Amino acids and glucose in human HT1080 cells under DMSO vehicle (HILIC LC-MS, negative mode)

HT1080 fibrosarcoma cells were given only DMSO vehicle for 2 hours, as controls in a study of GPX4 inhibitors and ferroptosis. Cold methanol extracts were analysed by hydrophilic interaction chromatography (HILIC) coupled to negative-mode mass spectrometry. This panel covers amino acids, glucose and glutathione.

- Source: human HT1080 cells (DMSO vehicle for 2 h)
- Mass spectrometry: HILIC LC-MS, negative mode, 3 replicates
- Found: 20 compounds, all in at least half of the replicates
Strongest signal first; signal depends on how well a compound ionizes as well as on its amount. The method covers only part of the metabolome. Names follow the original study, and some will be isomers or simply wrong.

- Leucine
- Glutamine
- Isoleucine
- Phenylalanine
- Threonine
- Glutamic acid
- Valine
- Glucose
- Tyrosine
- Tryptophan
- Serine
- Lysine
- Histidine
- Alanine
- Methionine
- Arginine
- Glycine
- Aspartic acid
- Glutathione
- Proline

Peak areas also depend on how well each compound ionizes in negative mode, so comparisons between different compounds are approximate.